GALNT6, Polypeptide N-acetylgalactosaminyltransferase in Sus scrofa

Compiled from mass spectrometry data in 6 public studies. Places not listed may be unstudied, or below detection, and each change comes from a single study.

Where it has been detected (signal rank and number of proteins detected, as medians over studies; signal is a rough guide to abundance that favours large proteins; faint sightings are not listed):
- stomach pylorus | #1200 of 3000 (1 study)
- distal colon | #1800 of 3200 (1 study)
- cecum | #2300 of 3500 (1 study)
- anterior pituitary cells | #3500 of 6400 (1 study)
- pancreatic ductal organoids | #4600 of 8300 (1 study)

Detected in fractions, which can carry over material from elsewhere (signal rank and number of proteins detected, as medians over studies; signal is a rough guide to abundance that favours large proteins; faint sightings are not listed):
- seminal plasma, extracellular vesicles | #210 of 1700 (3 studies, 190 to 390)